== VIT_11s0037g00510 (Heat shock 70 kDa protein) in Vitis vinifera ==

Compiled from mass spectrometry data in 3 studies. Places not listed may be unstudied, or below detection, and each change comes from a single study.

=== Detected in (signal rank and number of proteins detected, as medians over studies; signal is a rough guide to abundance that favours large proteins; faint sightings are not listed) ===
• berry skin (Vitis vinifera with Vitis berlandieri with Vitis riparia): no. 430 of 1000 (1 study)
• berry skin: no. 480 of 1000 (1 study)
• berry mesocarp: no. 680 of 1400 (1 study)
• leaf petiole (Vitis vinifera with Grapevine red blotch virus): no. 1400 of 4000 (1 study)
• leaf petiole: no. 1900 of 3900 (1 study)